TOMM70A – Translocase of outer mitochondrial membrane 70 in Bos taurus

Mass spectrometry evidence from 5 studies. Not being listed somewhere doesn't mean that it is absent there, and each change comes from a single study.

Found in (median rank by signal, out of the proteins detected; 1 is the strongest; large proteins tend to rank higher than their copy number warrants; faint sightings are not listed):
- testis	rank 590 of 4400 (1 study)
- anterior pituitary	rank 760 of 3800 (1 study)
- cumulus cells	rank 650 of 2100 (1 study)
- skeletal muscle	rank 460 of 940 (1 study)
- oocytes	rank 500 of 840 (1 study)